VPS21 (Vacuolar protein sorting-associated protein 21), Saccharomyces cerevisiae [P36017]

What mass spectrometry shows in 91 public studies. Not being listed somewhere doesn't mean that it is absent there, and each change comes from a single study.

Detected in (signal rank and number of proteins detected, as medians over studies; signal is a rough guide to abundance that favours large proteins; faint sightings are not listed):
• cultured cells: #900 of 3000 (77 studies, middle half 740 to 1200)
• colonies: #1100 of 2500 (1 study)
• meiotic cells: #1200 of 2600 (1 study)

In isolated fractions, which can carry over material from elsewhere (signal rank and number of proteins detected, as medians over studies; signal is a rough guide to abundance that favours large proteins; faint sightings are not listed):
• cultured cells, carbonate-washed membranes: #340 of 2900 (1 study)
• cultured cells, vacuoles: #260 of 1600 (4 studies, 190 to 420)
• cultured cells, vacuolar membrane: #370 of 2600 (1 study)
• cultured cells, 12,000 g pellet: #520 of 3600 (1 study)
• cultured cells, ER membranes, Rtn1 immunoisolation: #360 of 1600 (1 study)
• cultured cells, 6,000 g pellet: #630 of 4000 (1 study)
• cultured cells, 24,000 g pellet: #600 of 3400 (1 study)
• cultured cells, mitochondria: #680 of 3500 (2 studies, 650 to 710)
• cultured cells, crude membranes: #740 of 3500 (1 study)
• cultured cells, insoluble fraction: #720 of 3000 (2 studies, 680 to 780)
• cultured cells, 1,000 g pellet: #830 of 3900 (1 study)
• cultured cells, 3,000 g pellet: #840 of 3900 (1 study)

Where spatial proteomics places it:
• endosome: yeast cells

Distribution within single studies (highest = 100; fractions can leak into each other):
• fractions of cultured cells: ER membranes, Rtn1 immunoisolation 100, carbonate-washed membranes 61, crude membranes 31, whole 18
• fractions of cultured cells: 100 kDa filter retentate 100, 30 kDa filter retentate 51, 50 kDa filter retentate 41
• fractions of cultured cells: 6,000 g pellet 100, 12,000 g pellet 97, 3,000 g pellet 80, 1,000 g pellet 75, down to cytosol 10

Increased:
• Saccharomyces cerevisiae P1 strain colonies grown 4 days on GMA medium; psr1 psr2 double deletion vs wild type: 1.6-fold (n=3)
• wild-type Saccharomyces cerevisiae cells grown in SCD medium; tunicamycin (4 h) vs untreated: 1.7-fold (n=4)
• Saccharomyces cerevisiae chemostat cultures at dilution rate 0.2 per hour; nitrogen limitation (C/N 30) vs carbon limitation: 1.4-fold (n=2)
• Saccharomyces cerevisiae chemostat cultures at dilution rate 0.2 per hour; nitrogen limitation (C/N 50) vs carbon limitation: 1.6-fold (n=2)
• chromatin fraction of alpha-factor G1-arrested Saccharomyces cerevisiae cells; Zeocin vs untreated, in wild-type cells: 1.4-fold (n=3)
• Saccharomyces cerevisiae BY4741 cells grown in YPD; 41°C for 4 h vs 25°C, in wild-type: 1.8-fold (n=3)
• Saccharomyces cerevisiae BY4741 cells; 2 h glycerol at 37°C vs glucose, wild type: 1.8-fold (n=4)
• whole-cell homogenate of Saccharomyces cerevisiae (strain SSY122) cells grown in SCD medium; 8 mM DTT (2 h) vs untreated: 1.9-fold (n=3)
• whole-cell homogenate of Saccharomyces cerevisiae (strain SSY122) cells grown in SCD medium; 2 ug/ml tunicamycin (3 h) vs untreated: 2-fold (n=3)
• haploid Saccharomyces cerevisiae cells grown in SCD medium; prior heat shock vs no heat shock, 1 h glucose starvation with antimycin A: 1.5-fold (n=4)
• haploid Saccharomyces cerevisiae cells grown in SCD medium; prior heat shock vs no heat shock, 20 h glucose starvation with antimycin A: 1.7-fold (n=4)
• mitochondria isolated from Saccharomyces cerevisiae YPH499 cells; 37 °C vs 23 °C in wild type: 1.9-fold (n=4)

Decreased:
• sucrose gradient fractions of formaldehyde-crosslinked cytoplasmic extracts from Saccharomyces cerevisiae BY4741 cells; 0.45 mM H2O2 (15 min) vs untreated, monosome fraction: 3-fold (n=4)

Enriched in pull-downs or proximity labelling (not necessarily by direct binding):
• cobalt-affinity pull-downs from UV-irradiated Saccharomyces cerevisiae W303 cells; His-Hsc82 pull-down vs untagged strain pull-down: 2.1-fold (n=3)

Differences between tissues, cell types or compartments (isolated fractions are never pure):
• Saccharomyces cerevisiae cells expressing Elo3 bait grown in SCD complete medium; Elo3-isolated ER membranes vs whole cell lysate: 5.5-fold higher (n=3)
• Saccharomyces cerevisiae cells expressing Rtn1 bait grown in SCD complete medium; Rtn1-isolated ER membranes vs whole cell lysate: 5.1-fold higher (n=3)